## HSP90AA1, Heat shock protein HSP 90-alpha, Bos taurus [Q76LV2]

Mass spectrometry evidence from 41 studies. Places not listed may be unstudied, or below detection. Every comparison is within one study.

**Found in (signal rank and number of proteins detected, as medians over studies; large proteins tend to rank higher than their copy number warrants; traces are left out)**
  arcuate nucleus; #11 of 4300 (1 study)
  submandibular gland; #17 of 3100 (1 study)
  corpus luteum; #13 of 1700 (1 study)
  anterior pituitary; #22 of 3800 (1 study)
  oocytes; #10 of 700 (2 studies, 4 to 16)
  testis; #26 of 4400 (1 study)
  rumen epithelium; #22 of 3000 (1 study)
  myoblasts; #33 of 4800 (1 study)
  8-12 cell embryo; #21 of 1600 (1 study)
  kidney; #42 of 5200 (1 study)
  4-6 cell embryo; #24 of 1600 (1 study)
  cerebral cortex; #21 of 1200 (1 study)
  embryo; #32 of 1700 (1 study)
  blastocyst; #36 of 2200 (2 studies, 8 to 65)
  MDBK cells; #48 of 3100 (1 study)
  MDBK cells (Bos taurus with Caprine alphaherpesvirus 1); #53 of 3100 (1 study)
  cumulus cells; #45 of 2100 (1 study)
  granulosa cells; #67 of 4100 (1 study)
  endometrial epithelial cells; #70 of 1700 (1 study)
  milk somatic cells; #82 of 1500 (1 study)
  vitreous humor; #76 of 1200 (1 study)
  longissimus thoracis muscle; #120 of 600 (1 study)
  skeletal muscle; #120 of 580 (2 studies, 110 to 140)
  sperm; #220 of 1700 (3 studies, 190 to 540)
  rumen wall; #150 of 560 (1 study)
  milk; #130 of 410 (1 study)
  milk (Bos mutus with Bos taurus); #150 of 410 (1 study)
  blood serum; #150 of 400 (1 study)
  foodcrust; #140 of 230 (1 study)
  liver; #410 of 720 (1 study)

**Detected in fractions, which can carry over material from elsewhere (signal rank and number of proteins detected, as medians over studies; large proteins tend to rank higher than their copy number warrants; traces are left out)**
  vitreous humor, extracellular vesicles; #17 of 970 (1 study)
  ovarian medulla, decellularized extracellular matrix; #59 of 2200 (1 study)
  uterine fluid, extracellular vesicles; #51 of 1600 (2 studies, 40 to 62)
  fetal bovine serum, small extracellular vesicles; #47 of 800 (1 study)
  BL20 cells, extracellular vesicles (Bos taurus with Theileria annulata); #50 of 810 (1 study)
  oviduct, decellularized extracellular matrix; #94 of 2500 (1 study)
  lens cortex, insoluble fraction; #72 of 1200 (1 study)
  rod outer segments, membranes; #140 of 2900 (1 study)
  lens cortex, soluble fraction; #70 of 710 (1 study)
  seminal plasma, extracellular vesicles; #120 of 1800 (1 study)
  liver, membranes; #92 of 1000 (1 study)
  ovarian cortex, decellularized extracellular matrix; #130 of 1900 (1 study)
  retinal rod outer segment discs, soluble fraction; #37 of 140 (1 study)
  endometrium, decellularized extracellular matrix; #150 of 1900 (1 study)
  heart, mitochondria; #410 of 3500 (1 study)
  blood serum, filter-retained particles; #320 of 1100 (1 study)

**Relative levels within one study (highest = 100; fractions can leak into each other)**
  ovarian medulla decellularized extracellular matrix 100, oviduct decellularized extracellular matrix 70, ovarian cortex decellularized extracellular matrix 40, endometrium decellularized extracellular matrix 30

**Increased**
  heat inactivation after EV depletion vs heat inactivation before EV depletion [small extracellular vesicles isolated by ultracentrifugation from foetal bovine serum]: 3.1x (n=3)

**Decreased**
  conventional differentiation medium vs undifferentiated myoblasts in myoblast medium [primary bovine myoblast lines derived from skeletal muscle and expanded in culture]: 1.9x (n=2)

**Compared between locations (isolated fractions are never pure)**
  endometrium vs oviduct [Bos taurus decellularized extracellular matrix]: 2x lower (n=10)
  ovarian cortex vs ovarian medulla [Bos taurus decellularized extracellular matrix]: 2.5x lower (n=10)